# TGGT1_238950 (putative fatty acyl-CoA desaturase) in Toxoplasma gondii

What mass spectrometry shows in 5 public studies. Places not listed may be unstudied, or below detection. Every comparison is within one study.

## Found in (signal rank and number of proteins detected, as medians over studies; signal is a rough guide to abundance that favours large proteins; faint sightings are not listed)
- tachyzoites | no. 980 of 4400 (3 studies, 780 to 1100)
- cultured cells | no. 1600 of 2600 (1 study)

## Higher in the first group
- 1% oxygen vs 21% oxygen, in parasites with wild-type TgPRO [Toxoplasma gondii tachyzoites (RH dKU80 background) complemented with TgPRO, grown in human fibroblasts and isolated]: 1.4× (n=3)
- 1% oxygen vs 21% oxygen, in parasites with RNA-binding-deficient TgPRO mutant [Toxoplasma gondii tachyzoites (RH dKU80 background) complemented with TgPRO, grown in human fibroblasts and isolated]: 1.5× (n=3)

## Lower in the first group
- iron depletion (deferoxamine) vs control [Toxoplasma gondii GT1 tachyzoites purified from infected human foreskin fibroblast cultures]: 2.2× (n=3)